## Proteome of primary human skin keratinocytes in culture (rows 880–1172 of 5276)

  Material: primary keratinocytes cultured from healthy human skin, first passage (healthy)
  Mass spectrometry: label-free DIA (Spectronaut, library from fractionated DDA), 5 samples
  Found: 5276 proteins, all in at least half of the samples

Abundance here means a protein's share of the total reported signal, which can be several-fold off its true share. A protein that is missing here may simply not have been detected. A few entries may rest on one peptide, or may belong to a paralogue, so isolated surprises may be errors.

| gene | abundance (ppm) | seen in |
| --- | --- | --- |
| ADH5 | 140 | 5/5 |
| EIF3E | 140 | 5/5 |
| TPM1 | 140 | 5/5 |
| HDGF | 140 | 5/5 |
| RARS1 | 140 | 5/5 |
| PLG | 130 | 4/5 |
| RAD23A | 130 | 5/5 |
| PAK1 | 130 | 5/5 |
| ECH1 | 130 | 5/5 |
| SLC25A1 | 130 | 5/5 |
| GART | 130 | 5/5 |
| FARSB | 130 | 5/5 |
| NDUFS8 | 130 | 5/5 |
| LANCL1 | 130 | 5/5 |
| HP1BP3 | 130 | 5/5 |
| DNAJB1 | 130 | 5/5 |
| RAB3D | 130 | 5/5 |
| IMPDH2 | 130 | 5/5 |
| RAB5A | 130 | 5/5 |
| SRP9 | 130 | 5/5 |
| RBM39 | 130 | 5/5 |
| SEC24C | 130 | 5/5 |
| ATP6V1B2 | 130 | 5/5 |
| TMEM109 | 130 | 5/5 |
| MKKS | 130 | 5/5 |
| FLII | 130 | 5/5 |
| DBN1 | 130 | 5/5 |
| ABCC10 | 130 | 3/5 |
| ZNF771 | 130 | 5/5 |
| TOMM6 | 130 | 4/5 |
| ACADM | 130 | 5/5 |
| MGST3 | 130 | 5/5 |
| FARP2 | 130 | 5/5 |
| TARS1 | 130 | 5/5 |
| HDLBP | 130 | 5/5 |
| COPB2 | 130 | 5/5 |
| SEPTIN9 | 130 | 5/5 |
| DNMBP | 130 | 5/5 |
| CRYZ | 130 | 4/5 |
| MRPL45 | 130 | 5/5 |
| ITPA | 130 | 5/5 |
| ME2 | 130 | 5/5 |
| CALM1/CALM2/CALM3 | 130 | 5/5 |
| VTA1 | 130 | 5/5 |
| TMX1 | 130 | 5/5 |
| RUVBL1 | 130 | 5/5 |
| SAR1A | 130 | 5/5 |
| ERLIN1 | 130 | 5/5 |
| MICOS10 | 130 | 5/5 |
| TMEM256 | 130 | 5/5 |
| ACSL4 | 130 | 5/5 |
| B4DLN1 | 130 | 5/5 |
| NDUFAF2 | 130 | 5/5 |
| ARHGAP1 | 130 | 5/5 |
| SRSF11 | 130 | 5/5 |
| DARS1 | 130 | 5/5 |
| FAF2 | 130 | 5/5 |
| ACIN1 | 130 | 5/5 |
| COX17 | 130 | 5/5 |
| EMC1 | 130 | 5/5 |
| SURF4 | 130 | 5/5 |
| PSMC3 | 130 | 5/5 |
| MT-CO2 | 130 | 5/5 |
| RBM14 | 130 | 5/5 |
| KCTD15 | 130 | 4/5 |
| RPS23 | 130 | 5/5 |
| VKORC1 | 130 | 5/5 |
| COPE | 130 | 5/5 |
| HK1 | 120 | 5/5 |
| BASP1 | 120 | 5/5 |
| S100A13 | 120 | 5/5 |
| LARP1 | 120 | 5/5 |
| TXNDC5 | 120 | 5/5 |
| VAMP2 | 120 | 5/5 |
| IGF2BP3 | 120 | 5/5 |
| RECQL | 120 | 5/5 |
| MLEC | 120 | 5/5 |
| POR | 120 | 5/5 |
| EIF3I | 120 | 5/5 |
| BUB3 | 120 | 5/5 |
| TMEM33 | 120 | 5/5 |
| CD63 | 120 | 5/5 |
| TNKS1BP1 | 120 | 5/5 |
| ARF4 | 120 | 5/5 |
| AIFM1 | 120 | 5/5 |
| TRAPPC12 | 120 | 5/5 |
| RPL37A | 120 | 5/5 |
| YWHAG | 120 | 5/5 |
| EIF2S2 | 120 | 5/5 |
| PSPC1 | 120 | 5/5 |
| PSMB3 | 120 | 5/5 |
| WWC2 | 120 | 5/5 |
| NKTR | 120 | 5/5 |
| MTCH2 | 120 | 5/5 |
| RPL36AL | 120 | 5/5 |
| SP100 | 120 | 5/5 |
| CRPPA | 120 | 3/5 |
| TRAP1 | 120 | 5/5 |
| RDH11 | 120 | 5/5 |
| EBNA1BP2 | 120 | 5/5 |
| GAR1 | 120 | 5/5 |
| A0A1W2PNV4 | 120 | 5/5 |
| GMPPB | 120 | 5/5 |
| NUDC | 120 | 5/5 |
| CCT6A | 120 | 5/5 |
| ODF2 | 120 | 4/5 |
| PPP3CA | 120 | 5/5 |
| EPS8L2 | 120 | 5/5 |
| UBE2I | 120 | 5/5 |
| PTBP2 | 120 | 4/5 |
| VAPB | 120 | 5/5 |
| GNAI3 | 120 | 5/5 |
| TMEM97 | 120 | 5/5 |
| TFG | 120 | 5/5 |
| ACP1 | 120 | 4/5 |
| PXDN | 120 | 5/5 |
| ADRM1 | 120 | 5/5 |
| PRPF19 | 120 | 5/5 |
| CBX3 | 120 | 5/5 |
| SAMM50 | 120 | 5/5 |
| CTSL | 120 | 5/5 |
| EFHD2 | 120 | 5/5 |
| ALDH9A1 | 120 | 5/5 |
| PRDX6 | 120 | 5/5 |
| EIF4B | 120 | 5/5 |
| RABL3 | 120 | 5/5 |
| STIP1 | 120 | 5/5 |
| SERPINB2 | 120 | 5/5 |
| PLD3 | 120 | 5/5 |
| SPIRE1 | 120 | 3/5 |
| RCC1 | 120 | 5/5 |
| KRT35 | 120 | 5/5 |
| GNS | 120 | 5/5 |
| DDX18 | 120 | 5/5 |
| EIF3F | 120 | 5/5 |
| SNRPC | 120 | 5/5 |
| PDLIM4 | 120 | 5/5 |
| RTN4 | 120 | 5/5 |
| THRAP3 | 120 | 5/5 |
| FTL | 120 | 5/5 |
| OLA1 | 120 | 5/5 |
| NNT | 110 | 5/5 |
| CYC1 | 110 | 5/5 |
| CNFN | 110 | 4/5 |
| SERBP1 | 110 | 5/5 |
| TES | 110 | 5/5 |
| CNPY3 | 110 | 5/5 |
| KPNA2 | 110 | 4/5 |
| RBM8A | 110 | 5/5 |
| ATAD3A | 110 | 5/5 |
| PFDN2 | 110 | 5/5 |
| NNMT | 110 | 5/5 |
| APEH | 110 | 5/5 |
| PSMB4 | 110 | 5/5 |
| IDH2 | 110 | 5/5 |
| ACAA1 | 110 | 5/5 |
| KARS1 | 110 | 5/5 |
| SNRNP70 | 110 | 5/5 |
| CMC1 | 110 | 5/5 |
| PSME2 | 110 | 5/5 |
| RBBP7 | 110 | 5/5 |
| GORASP2 | 110 | 5/5 |
| DBNL | 110 | 5/5 |
| CNDP2 | 110 | 5/5 |
| TMEM205 | 110 | 5/5 |
| CHMP3 | 110 | 5/5 |
| PHF5A | 110 | 5/5 |
| ALDH3A2 | 110 | 5/5 |
| NSFL1C | 110 | 5/5 |
| NDUFS7 | 110 | 5/5 |
| AKR1A1 | 110 | 5/5 |
| CCT5 | 110 | 5/5 |
| SRM | 110 | 5/5 |
| EPHA2 | 110 | 5/5 |
| FEN1 | 110 | 5/5 |
| SEC13 | 110 | 5/5 |
| NGDN | 110 | 5/5 |
| CALML3 | 110 | 4/5 |
| LRPPRC | 110 | 5/5 |
| KPNA4 | 110 | 5/5 |
| ATP5PB | 110 | 5/5 |
| EIF2S3 | 110 | 5/5 |
| LAMTOR5 | 110 | 5/5 |
| CSNK1A1 | 110 | 5/5 |
| SRSF6 | 110 | 5/5 |
| TAPBP | 110 | 5/5 |
| UQCRQ | 110 | 5/5 |
| SMIM20 | 110 | 5/5 |
| CBR1 | 110 | 5/5 |
| TLN1 | 110 | 5/5 |
| PDCD10 | 110 | 5/5 |
| NONO | 110 | 5/5 |
| PGAM5 | 110 | 5/5 |
| PRAF2 | 110 | 5/5 |
| HSPH1 | 110 | 5/5 |
| ACOT13 | 110 | 5/5 |
| RETSAT | 110 | 5/5 |
| SNRPB | 110 | 5/5 |
| AIMP2 | 110 | 5/5 |
| VPS35 | 110 | 5/5 |
| GET3 | 110 | 5/5 |
| LSM2 | 110 | 5/5 |
| ADSS2 | 110 | 5/5 |
| RETREG3 | 110 | 5/5 |
| CCT6B | 110 | 5/5 |
| SLC25A13 | 110 | 5/5 |
| PSMC5 | 110 | 5/5 |
| WDR77 | 110 | 5/5 |
| NCKAP1L | 110 | 5/5 |
| NASP | 110 | 5/5 |
| TM9SF3 | 110 | 5/5 |
| FAM83H | 110 | 5/5 |
| EIF3J | 110 | 5/5 |
| CLIC4 | 110 | 5/5 |
| RAB5B | 110 | 5/5 |
| CBX1 | 110 | 5/5 |
| FAM98B | 110 | 5/5 |
| IGF2R | 110 | 5/5 |
| ZYX | 110 | 5/5 |
| STT3B | 110 | 5/5 |
| NHP2 | 110 | 5/5 |
| ANXA6 | 110 | 5/5 |
| PRPF8 | 110 | 5/5 |
| BCAS2 | 110 | 5/5 |
| MRPL23 | 110 | 5/5 |
| BANF1 | 110 | 5/5 |
| PREB | 110 | 5/5 |
| FKBP3 | 110 | 5/5 |
| FHL2 | 110 | 5/5 |
| UQCRC2 | 110 | 5/5 |
| CSDE1 | 110 | 5/5 |
| CPEB4 | 110 | 3/5 |
| SERPINB6 | 100 | 5/5 |
| ALDH2 | 100 | 5/5 |
| ATP5F1C | 100 | 5/5 |
| GOT2 | 100 | 5/5 |
| PSMD3 | 100 | 5/5 |
| RNPEPL1 | 100 | 5/5 |
| EMG1 | 100 | 5/5 |
| PSMD2 | 100 | 5/5 |
| BCLAF1 | 100 | 5/5 |
| ATP5IF1 | 100 | 5/5 |
| TMBIM1 | 100 | 5/5 |
| DHRS4 | 100 | 5/5 |
| MTREX | 100 | 5/5 |
| NDUFB11 | 100 | 5/5 |
| OTUB1 | 100 | 5/5 |
| STX7 | 100 | 5/5 |
| GLRX5 | 100 | 5/5 |
| NDUFB8 | 100 | 5/5 |
| HNRNPUL1 | 100 | 5/5 |
| LSS | 100 | 5/5 |
| DHRS7 | 100 | 5/5 |
| UBE2V2 | 100 | 5/5 |
| PSME3 | 100 | 5/5 |
| PPP1CB | 100 | 5/5 |
| COLGALT1 | 100 | 5/5 |
| PTPN1 | 100 | 5/5 |
| TM9SF2 | 100 | 5/5 |
| PPP1R18 | 100 | 5/5 |
| MARCKS | 100 | 5/5 |
| COX7C | 100 | 5/5 |
| CSNK2B | 100 | 5/5 |
| PFDN6 | 100 | 5/5 |
| MTX2 | 100 | 5/5 |
| DNAJB11 | 100 | 5/5 |
| TRA2B | 100 | 5/5 |
| ASNS | 100 | 5/5 |
| PI4KA | 100 | 5/5 |
| DNM2 | 100 | 5/5 |
| NDUFA8 | 100 | 5/5 |
| SF3B4 | 100 | 5/5 |
| ACTL6A | 100 | 5/5 |
| ARHGEF1 | 100 | 5/5 |
| UQCRB | 100 | 5/5 |
| TCEA1 | 100 | 5/5 |
| PDCD5 | 100 | 5/5 |
| KRAS | 100 | 5/5 |
| PREX1 | 100 | 3/5 |
| PRMT5 | 100 | 5/5 |
| PSMC4 | 100 | 5/5 |
| PLOD3 | 100 | 5/5 |
| PCNP | 100 | 5/5 |
| NME1 | 100 | 5/5 |
| RRS1 | 100 | 5/5 |
| CAV2 | 100 | 5/5 |
| USE1 | 99 | 5/5 |
| MRPL54 | 99 | 5/5 |
| MTHFD1L | 99 | 5/5 |
| CRKL | 98 | 5/5 |
| LAP3 | 98 | 5/5 |
| AK4 | 98 | 5/5 |
| DYNLL1 | 98 | 5/5 |